## NP_001230732.1, nuclear migration protein nudC in Sus scrofa

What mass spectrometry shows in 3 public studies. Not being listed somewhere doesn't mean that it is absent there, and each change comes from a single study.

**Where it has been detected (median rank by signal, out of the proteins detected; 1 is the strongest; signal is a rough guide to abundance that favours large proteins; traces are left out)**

- muscle satellite cells — #360 of 2700 (1 study)
- heart — #820 of 1700 (1 study)
- skeletal muscle (thigh) — #950 of 1700 (1 study)
- skeletal muscle (upper arm) — #960 of 1600 (1 study)
- skeletal muscle — #1100 of 1800 (2 studies, 760 to 1400)

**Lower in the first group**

- differentiated vs proliferating, DMD, in satellite cells isolated from skeletal muscle of 3-day-old pigs and expanded in culture: 1.5× (n=4)